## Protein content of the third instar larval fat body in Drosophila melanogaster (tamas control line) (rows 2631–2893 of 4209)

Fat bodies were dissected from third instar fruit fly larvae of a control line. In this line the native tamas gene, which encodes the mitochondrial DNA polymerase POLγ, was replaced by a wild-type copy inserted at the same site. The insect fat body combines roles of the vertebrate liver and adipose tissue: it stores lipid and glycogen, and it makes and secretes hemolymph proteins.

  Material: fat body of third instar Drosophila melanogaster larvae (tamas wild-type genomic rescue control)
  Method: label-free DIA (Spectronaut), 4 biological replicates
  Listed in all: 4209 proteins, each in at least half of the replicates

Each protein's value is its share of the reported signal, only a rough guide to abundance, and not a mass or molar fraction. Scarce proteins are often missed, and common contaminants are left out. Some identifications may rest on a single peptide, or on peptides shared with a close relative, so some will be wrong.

| Gene | Accession | Name | Amount (ppm) |
| --- | --- | --- | --- |
| Gga | Q9W329 | Golgi-localized, gamma-adaptin ear containing, ARF binding protein | 11 |
| l(2)k04810 | Q7JYZ0 | Lysozyme | 11 |
| Dmel\CG7071 | Q8SXS0 | RE40914p | 11 |
| Sec71 | Q9VJW1 | LD29171p | 11 |
| CG6153 | Q9VK68 | PITH domain-containing protein CG6153 | 11 |
| CG5822 | Q7KTP7 | LP22840p | 11 |
| CG11583 | Q9VZE6 | Ribosome biogenesis protein BRX1 homolog | 11 |
| anon-66Db | M9PEJ9 | Uncharacterized protein, isoform B | 11 |
| Atg2 | Q9VZX7 | Autophagy-related 2, isoform A | 11 |
| Dmel\CG15908 | Q4QPU3 | Synaptic plasticity regulator PANTS | 11 |
| Dmel\CG12608 | Q9VXW3 | LD30439p | 11 |
| CG8135 | Q8MRQ4 | LMBR1 domain-containing protein 2 homolog | 11 |
| Dhx15 | Q7K3M5 | ATP-dependent RNA helicase DHX15 homolog | 11 |
| FBgn | Q9VKU3 | CG6094 protein | 11 |
| CG5641 | Q9VG73 | Interleukin enhancer-binding factor 2 homolog | 11 |
| Dmel\CG6454 | A0A0B4KGY2 | Uncharacterized protein, isoform E | 11 |
| wol | Q9VLQ1 | Dolichyl-phosphate beta-glucosyltransferase | 11 |
| Iru | Q9VHI7 | E3 ubiquitin-protein ligase Iruka | 11 |
| Syx1A | Q24547 | Syntaxin-1A | 11 |
| Dmel\CG8187 | Q7K1W5 | LD35843p | 11 |
| Cyp6a9 | Q27594 | Cytochrome P450 6a9 | 11 |
| NO66 | Q7K4H4 | Bifunctional lysine-specific demethylase and histidyl-hydroxylase NO66 | 11 |
| EP(2)2618 | A0A4P7V9T9 | polynucleotide adenylyltransferase | 11 |
| Dmel\CG5823 | Q9VEJ4 | Ubiquitin-conjugating enzyme E2 J2 | 11 |
| ssx | O76876 | EG:132E8.1 protein | 11 |
| Dmel\CG11158 | Q9I7S2 | RH22417p | 11 |
| Lac | Q24372 | Lachesin | 11 |
| Dmel\CG7523 | Q9VEH2 | Transmembrane protein 192 | 11 |
| ClC-a | Q9VGH7 | Chloride channel protein 2 | 11 |
| SIDL | Q9VFB7 | Trafficking protein particle complex subunit 10 | 11 |
| Rtf1 | Q9W261 | RNA polymerase-associated protein Rtf1 | 11 |
| Abcd1 | Q7JUN3 | ATP-binding cassette sub-family D member 1 | 11 |
| CG7137 | Q7K2B0 | Ribosomal RNA-processing protein 8 | 11 |
| BcDNA:RE07994 | Q9V9U9 | Nucleolar protein 16 | 11 |
| unmet | Q9I7X6 | Carnosine N-methyltransferase unmet | 11 |
| hrm | Q7JWI7 | Hermes, isoform A | 11 |
| Galphai | P20353 | G protein alpha i subunit | 11 |
| Dmel\CG12121 | Q9W366 | RE59932p | 11 |
| Cftr | Q9VC63 | CF transmembrane conductance regulator, isoform A | 11 |
| CG12258 | Q9VF83 | LD33178p | 11 |
| ssp3 | Q9VJ35 | LD01527p | 11 |
| CG5969 | Q9VPE4 | Vacuolar ATPase assembly integral membrane protein VMA21 homolog | 11 |
| CG31090 | B7Z0Q5 | Kin of rumpel, isoform A | 10 |
| Btnd | Q9W430 | Biotinidase | 10 |
| CG31145 | A4VCL2 | Extracellular serine/threonine protein CG31145 | 10 |
| Dmel\CG32196 | M9PCW9 | Gamma-glutamylcyclotransferase | 10 |
| key | Q9GYV5 | NF-kappa-B essential modulator | 10 |
| Dmel\CG14480 | Q7JWU9 | AT07420p | 10 |
| anon-WO0118547.268 | A0A0S0WGR0 | Uncharacterized protein, isoform C | 10 |
| CG34039-RA | A8E6W0 | IP19808p | 10 |
| EG:BACR7A4.13 | Q9V3J5 | EG:BACR7A4.13 protein | 10 |
| spoon | Q7KVW1 | RE73736p | 10 |
| Dmel\CG18327 | A1Z9L9 | Uncharacterized protein, isoform A | 10 |
| Syx18 | Q9VC58 | Syntaxin-18 | 10 |
| Prat | Q27601 | Amidophosphoribosyltransferase | 10 |
| AdipoR | Q9VCY8 | Adiponectin receptor protein | 10 |
| CG5134 | E1JGK8 | Uncharacterized protein, isoform A | 10 |
| Dmel\CG9175 | Q9VMH4 | FI09914p | 10 |
| Gyf | Q7KQM6 | GIGYF family protein Gyf | 10 |
| 312 | Q9W0F9 | 312, isoform A | 10 |
| Dmel\CG15653 | Q9W2M9 | FI16623p1 | 10 |
| Larp4B | Q9I7T7 | La-related protein Larp4B | 10 |
| Fdx1 | P37193 | Adrenodoxin-like protein 1, mitochondrial | 10 |
| mRpL9 | Q9VF89 | Large ribosomal subunit protein bL9m | 10 |
| mRpL48 | Q9VQ35 | Mitochondrial ribosomal protein L48, isoform A | 10 |
| PIG-K | Q8T4E1 | Putative GPI-anchor transamidase | 10 |
| Nnp-1 | Q9VJZ7 | Ribosomal RNA processing protein 1 homolog | 10 |
| Edc3 | Q9VVI2 | Enhancer of mRNA-decapping protein 3 | 10 |
| SerRS-m | Q9VF85 | Seryl-tRNA synthetase | 10 |
| Coq9 | Q8MKN0 | Ubiquinone biosynthesis protein COQ9, mitochondrial | 10 |
| Cpsf5 | Q0E8G6 | Cleavage and polyadenylation specificity factor subunit 5 | 10 |
| Dmel\CG8545 | A1Z909 | LD11307p | 10 |
| AMPKalpha | O18645 | AMP-activated protein kinase alpha subunit, isoform A | 10 |
| STUB1 | Q9XYW6 | Carboxy terminus of Hsp70-interacting protein | 10 |
| Pax | D3DMM0 | Paxillin | 10 |
| Npc1a | Q9VL24 | Niemann-Pick type C-1a, isoform A | 10 |
| Dmel\CG15877 | Q9W019 | IP09724p | 10 |
| Smyd5 | Q9VDD0 | Protein-lysine N-trimethyltransferase SMYD5 | 10 |
| LD45253 | Q9VL29 | GEO11246p1 | 10 |
| Dmel\CG12883 | Q9VB09 | IP04131p | 10 |
| Srp9 | Q9VSC1 | Signal recognition particle 9 kDa protein | 10 |
| RpLP0-like | Q7K1Q7 | Ribosome assembly factor mrt4 | 10 |
| Pngl | Q7KRR5 | Peptide-N(4)-(N-acetyl-beta-glucosaminyl)asparagine amidase | 10 |
| mRpL47 | Q8T3V6 | Large ribosomal subunit protein uL29m | 10 |
| mle | P24785 | Dosage compensation regulator mle | 10 |
| RPA1 | Q24492 | Replication protein A 70 kDa DNA-binding subunit | 10 |
| CanB2 | Q24214 | Calcineurin subunit B type 2 | 10 |
| Dmel\CG14712 | Q9VGL0 | LD43047p | 9.9 |
| Dmel\CG17219 | Q9VQK8 | Histidine protein methyltransferase 1 homolog | 9.9 |
| rdgBbeta | Q9U9P7 | Cytoplasmic phosphatidylinositol transfer protein 1 | 9.9 |
| Nup154 | Q9V463 | Nuclear pore complex protein Nup154 | 9.9 |
| pippin | Q8MLQ7 | RH09188p | 9.9 |
| Ibf2 | Q9VHG6 | Insulator binding factor 2 | 9.9 |
| Archease | Q9VD92 | Protein archease-like | 9.8 |
| Ube4B | Q9VK44 | Ubiquitin conjugation factor E4 B | 9.8 |
| Oatp30B | Q7KTG4 | Organic anion transporting polypeptide 30B, isoform D | 9.8 |
| Hmt-1 | Q9VF20 | ABC-type heme transporter ABCB6 | 9.8 |
| Irk2 | E1JIU5 | Inwardly rectifying potassium channel 2, isoform C | 9.8 |
| CG11976 | A0A0B4KGW3 | Uncharacterized protein, isoform B | 9.8 |
| Start1 | Q9W145 | Steroidogenic acute regulatory protein-like | 9.8 |
| clone | B7Z0D3 | BCL2-associated athanogene 6 | 9.7 |
| anon-EST:Posey66 | Q9VY24 | Uncharacterized protein, isoform B | 9.7 |
| Dmel\CG7536 | Q9VWZ2 | LD30826p | 9.7 |
| mlt | Q7K549 | GH13040p | 9.7 |
| MME1 | Q9VM51 | Mitochondrial magnesium exporter 1 | 9.7 |
| Ate1 | O96539 | Arginyl-tRNA--protein transferase 1 | 9.7 |
| twin | Q7K112 | Poly(A)-specific ribonuclease | 9.7 |
| sxc | Q7KJA9 | Protein O-GlcNAc transferase | 9.7 |
| CG1827 | Q8MR45 | Putative N(4)-(beta-N-acetylglucosaminyl)-L-asparaginase CG1827 | 9.7 |
| chr3R_10081851_10082659.0 | A0A0B4K650 | GD_N domain-containing protein | 9.7 |
| Dmel\CG16721 | Q9W461 | LD23868p | 9.7 |
| l(2)k14505 | Q9VID7 | Lethal (2) k14505, isoform A | 9.7 |
| CG8054 | Q961H2 | GH23453p | 9.7 |
| Nmd3 | O46050 | 60S ribosomal export protein NMD3 | 9.7 |
| CG10417 | Q7K4Q5 | Probable protein phosphatase CG10417 | 9.7 |
| Dmel\CG17292 | Q7K3Z8 | GH01208p | 9.6 |
| Dmel\CG11893 | Q9VBT2 | IP11926p | 9.6 |
| SMAP | A1Z7K6 | FI20236p1 | 9.6 |
| Cog4 | Q95TN4 | Conserved oligomeric Golgi complex subunit 4 | 9.6 |
| mrva | Q9VS47 | Lysosomal dipeptide transporter MFSD1 | 9.6 |
| Prp31 | Q9VUM1 | Pre-mRNA-processing factor 31 | 9.6 |
| CT35055 | M9PDC1 | Uncharacterized protein, isoform B | 9.6 |
| Dmel\CG1578 | Q8MRI4 | ATP-binding domain-containing protein 4 | 9.6 |
| Dmel\CG31087 | Q9VBS6 | Uncharacterized protein, isoform A | 9.6 |
| Trpml | Q9VW35 | SD02261p | 9.6 |
| Adck1 | Q9W133 | AarF domain-containing kinase 1 | 9.6 |
| t | Q9W369 | Beta-alanyl-dopamine/carcinine hydrolase | 9.6 |
| Dmel\CG12773 | M9PDG9 | Solute carrier family 12 member 8 | 9.6 |
| qkr58E-3 | O44434 | QKR58E-3 | 9.5 |
| AhcyL1 | Q9VZX9 | Adenosylhomocysteinase-like 1 | 9.5 |
| Su(P) | Q9V420 | Microsomal prostaglandin E synthase 2 | 9.5 |
| PhLP2 | Q8MR62 | Phosducin-like protein 2 | 9.5 |
| Pp4-19C | O76932 | Serine/threonine-protein phosphatase 4 catalytic subunit | 9.5 |
| mv | Q9W060 | Lysosomal-trafficking regulator | 9.5 |
| Rint1 | Q9VS46 | RINT1-like protein | 9.5 |
| Hacd1 | Q9VKD2 | Very-long-chain (3R)-3-hydroxyacyl-CoA dehydratase | 9.5 |
| Dmel\CG12024 | M9MRY7 | Uncharacterized protein, isoform C | 9.5 |
| Pen | P52295 | Importin subunit alpha | 9.5 |
| Dmel\CG31436 | Q8IMT3 | IP12392p | 9.5 |
| kri | M9PHI7 | Krishah, isoform B | 9.5 |
| PIP4K | Q8SXX1 | Phosphatidylinositol 5-phosphate 4-kinase, isoform A | 9.5 |
| Cyp12d1-p | P82712 | Probable cytochrome P450 12d1 proximal, mitochondrial | 9.5 |
| CG1218 | Q9VNI3 | Histone PARylation factor 1-like | 9.5 |
| mRpS31 | Q9VUX1 | 28S ribosomal protein S31, mitochondrial | 9.4 |
| br | Q01295 | Broad-complex core protein isoforms 1/2/3/4/5 | 9.4 |
| Yqy | Q9VWJ0 | SD10554p | 9.4 |
| Pripl4 | Q9VYM7 | Uncharacterized protein, isoform C | 9.4 |
| Dmel\CG5618 | Q9VPH6 | LP10922p | 9.4 |
| Dmel\CG1824 | Q9VYL5 | Mitochondrial potassium channel ATP-binding subunit | 9.4 |
| Dmel\CG43085 | Q6IL18 | HDC10707 | 9.3 |
| CG11016 | B7YZX9 | Uncharacterized protein, isoform B | 9.3 |
| Dmel\CG13893 | Q8SYC4 | RE68566p | 9.3 |
| Polr1C | Q9VMX3 | DNA-directed RNA polymerases I and III subunit RPAC1 | 9.3 |
| shep | Q8MSV2 | Protein alan shepard | 9.2 |
| SRPK | A0A0B4KF69 | SR protein kinase, isoform D | 9.2 |
| betaG | Q1WWB7 | IP10750p | 9.2 |
| mute | A8DYH1 | Muscle wasted, isoform C | 9.2 |
| Cyp6a18 | Q9VB31 | Probable cytochrome P450 6a18 | 9.2 |
| Las | Q7JQW6 | Lipoyl synthase, mitochondrial | 9.2 |
| cact | Q03017 | NF-kappa-B inhibitor cactus | 9.2 |
| mor | A0A0B4JDA0 | Moira, isoform B | 9.1 |
| ck | Q9V3Z6 | Myosin-VIIa | 9.1 |
| mRpL32 | Q9V9Z1 | Large ribosomal subunit protein bL32m | 9.1 |
| Dmel\CG6793 | Q9VTS7 | Trichohyalin | 9.1 |
| Lcp65Ab1/Lcp65Ab2 | C0HL62 | Larval cuticle protein 65Ab1 | 9.1 |
| fray | A0A126GUV7 | Non-specific serine/threonine protein kinase | 9.1 |
| Dmel\CG1674 | L0MLJ3 | Uncharacterized protein, isoform M | 9.1 |
| mRpL21 | Q9VVX4 | Mitochondrial ribosomal protein L21, isoform A | 9 |
| blanks | Q9VRL8 | Blanks | 9 |
| Dmel\CG9135 | Q9VMI5 | CG9135 protein | 9 |
| Dmel\CG4806 | Q9W124 | LD27920p | 9 |
| RanBPM | Q4Z8K6 | Ran-binding proteins 9/10 homolog | 9 |
| CG12096 | Q9VYG1 | 26S proteasome non-ATPase regulatory subunit 5 | 9 |
| obe | Q9VF56 | Obelus | 9 |
| robl | Q7KMS3 | Dynein light chain roadblock | 9 |
| Rel | Q94527 | Nuclear factor NF-kappa-B p110 subunit | 9 |
| fest | A0A0B4JCT9 | Wurstfest, isoform B | 9 |
| tsu | Q9V535 | RNA-binding protein 8A | 9 |
| Dmel\CG1572 | Q9VYX8 | LD04844p | 9 |
| I-2 | A8JNP7 | Inhibitor-2, isoform B | 9 |
| RPA3 | Q9VYW3 | GEO08380p1 | 9 |
| mRpS11 | Q9VEN6 | Mitochondrial ribosomal protein S11 | 9 |
| Dmel\CG9664 | Q0E8U2 | Uncharacterized protein, isoform A | 9 |
| dind | E2QCZ3 | Diamond | 9 |
| Ns3 | Q9W590 | Large subunit GTPase 1 homolog | 9 |
| Dmel\CG31800 | Q8INX1 | Uncharacterized protein | 9 |
| Atat | Q9VSY4 | Alpha-tubulin N-acetyltransferase 1 | 9 |
| Cont | Q9VN14 | Contactin | 8.9 |
| Elmod | Q9VI65 | LD01482p | 8.9 |
| Dmel\CG3987 | Q9VFC9 | GH09123p | 8.9 |
| gammaSnap1 | Q9U6R9 | Gamma-soluble NSF attachment protein | 8.9 |
| mRpS16 | Q9V6Y3 | Small ribosomal subunit protein bS16m | 8.9 |
| Cyp6a13 | Q9V4U9 | Probable cytochrome P450 6a13 | 8.9 |
| Dmel\CG31689 | M9PBX3 | Uncharacterized protein, isoform H | 8.9 |
| Smvt | Q9V9U1 | FI02923p | 8.9 |
| Nubp2 | Q9VPD2 | Cytosolic Fe-S cluster assembly factor Nubp2 homolog | 8.9 |
| nito | Q7KMJ6 | RNA-binding protein spenito | 8.9 |
| Dph5 | Q8IN02 | Diphthine methyl ester synthase | 8.8 |
| qm | M9PEL3 | Quemao, isoform C | 8.8 |
| Rme-8 | A0A0B4LFW6 | Receptor mediated endocytosis 8, isoform B | 8.8 |
| CG15774 | X2JAJ7 | Uncharacterized protein, isoform C | 8.8 |
| Dmel\CG10194 | Q9VIV6 | GH04973p | 8.8 |
| Dmel\CG17996 | Q9VJJ1 | COX assembly mitochondrial protein | 8.8 |
| dco | O76324 | Discs overgrown protein kinase | 8.8 |
| RhoGEF2 | A0A0B4K7T7 | Rho guanine nucleotide exchange factor 2, isoform G | 8.8 |
| Dmel\CG2972 | Q9W2Y4 | RNA-binding protein NOB1 | 8.7 |
| mRpL18 | Q7JVK1 | Large ribosomal subunit protein uL18m | 8.7 |
| Dmel\CG34026 | Q2PE22 | GEO11136p1 | 8.7 |
| Dmel\CG5828 | Q9VMU2 | 4'-phosphopantetheine phosphatase | 8.7 |
| Art4 | Q9VH48 | Probable histone-arginine methyltransferase CARMER | 8.7 |
| Use1 | Q9VSU7 | Vesicle transport protein USE1 | 8.7 |
| PIG-X | A0A0B4LES9 | Phosphatidylinositol-glycan biosynthesis class X protein | 8.6 |
| mib2 | Q9VJ14 | RING-type E3 ubiquitin transferase | 8.6 |
| EG:39E1.2 | O46079 | EG:39E1.2 protein | 8.6 |
| betaggt-I | Q24173 | Geranylgeranyl transferase type I subunit beta | 8.6 |
| Mat1 | Q7KPG8 | CDK-activating kinase assembly factor MAT1 | 8.6 |
| mRpL17 | Q9W0S6 | 39S ribosomal protein L17, mitochondrial | 8.6 |
| drpr | Q9W0A0 | Protein draper | 8.6 |
| Pebp1 | Q9VD01 | LP12095p | 8.5 |
| yata | Q9VAH7 | N-terminal kinase-like protein | 8.5 |
| Madm | Q9Y0Y6 | Nuclear receptor-binding protein homolog | 8.5 |
| Nup107 | Q9V466 | Nuclear pore complex protein Nup107 | 8.5 |
| ima | Q7K4J7 | LD36653p | 8.5 |
| eas | P54352 | Ethanolamine kinase | 8.5 |
| Tmem126 | Q9VLM7 | Transmembrane protein 126 | 8.5 |
| ATP7 | Q9VYT4 | P-type Cu(+) transporter | 8.5 |
| CG7346 | Q9VTL3 | FI02074p | 8.5 |
| sbr | Q9U1H9 | Nuclear RNA export factor 1 | 8.5 |
| Spt-I | Q6NR46 | Serine palmitoyltransferase 1 | 8.5 |
| mRpL41 | Q7JZM8 | Large ribosomal subunit protein mL41 | 8.4 |
| Dmel\CG34150 | Q0KI15 | Complex III assembly factor LYRM7 | 8.4 |
| Pus7 | Q9VSK9 | Pseudouridylate synthase 7 homolog | 8.4 |
| Dmel\CG10737 | A0A0B4J401 | Uncharacterized protein, isoform V | 8.4 |
| CT34370 | Q9VR55 | LD29159p | 8.4 |
| Dmel\CG13994 | Q9VMI2 | E3 ubiquitin-protein ligase PPP1R11 | 8.4 |
| mRpL43 | Q9W1L1 | Mitochondrial ribosomal protein L43 | 8.4 |
| elm | Q9VNF9 | Ethanol sensitive with low memory, isoform A | 8.4 |
| slgA | Q04499 | Proline dehydrogenase 1, mitochondrial | 8.4 |
| Src42A | Q9V9J3 | Tyrosine-protein kinase Src42A | 8.4 |
| Zw10 | Q9W4X9 | Centromere/kinetochore protein zw10 | 8.3 |
| Dmel\CG7878 | Q7K4L8 | RNA helicase | 8.3 |
| Nbr | Q9VIF1 | Exonuclease mut-7 homolog | 8.3 |
| tobi | Q9VBR6 | RE74917p | 8.3 |
| alpha-Est3 | Q8SZW5 | Alpha-Esterase-3, isoform A | 8.3 |
| CG6550 | Q7K4W1 | Threonylcarbamoyladenosine tRNA methylthiotransferase | 8.3 |
| Naa35 | Q9W1A2 | N-alpha-acetyltransferase 35, NatC auxiliary subunit homolog | 8.3 |
| slpr | Q95UN8 | Mitogen-activated protein kinase kinase kinase | 8.3 |
| RpS19b | Q7KS38 | Small ribosomal subunit protein eS19B | 8.3 |
| gammaTub23C | P23257 | Tubulin gamma-1 chain | 8.3 |
| Dmel\CG11370 | M9PG09 | Uncharacterized protein, isoform B | 8.3 |
| GM10035 | A8Y582 | Uncharacterized protein, isoform D | 8.3 |
| Dmel\CG2076 | Q9VZ34 | RH72958p | 8.3 |
| LeuRS-m | Q9VZ82 | Leucyl-tRNA synthetase | 8.3 |
| Dmel\CG15385 | Q9VQ86 | 2-phosphoxylose phosphatase 1 | 8.3 |
| Sara | Q7K9H6 | Zinc finger FYVE domain-containing protein | 8.2 |
| TrpRS-m | Q9VVL8 | Tryptophanyl-tRNA synthetase | 8.2 |
| Dmel\CG5913 | Q9VBK9 | Protein FAM98B | 8.2 |
| mask | Q9VCA8 | Ankyrin repeat and KH domain-containing protein mask | 8.2 |
| Dmel\CG33235 | Q7KV35 | Uncharacterized protein | 8.2 |
| Exd2 | Q9VGN7 | Exonuclease 3'-5' domain-containing protein 2 | 8.2 |
| Dmel\CG14130 | Q9VTP1 | IP06473p | 8.1 |
| Syx8 | Q9VV76 | Syntaxin 8 | 8.1 |
| Dmel\CG7550 | Q9VSD8 | IP10160p | 8.1 |